PIK3R4, non-specific serine/threonine protein kinase, Gallus gallus

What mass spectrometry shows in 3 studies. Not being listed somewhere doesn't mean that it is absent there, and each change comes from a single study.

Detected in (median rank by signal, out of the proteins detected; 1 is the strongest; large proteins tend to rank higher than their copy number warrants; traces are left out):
* DT40 cells	rank 2100 of 4100 (1 study)
* bursa of Fabricius (Gallus gallus with Reticuloendotheliosis virus)	rank 3100 of 5600 (1 study)
* brain	rank 3700 of 6300 (1 study)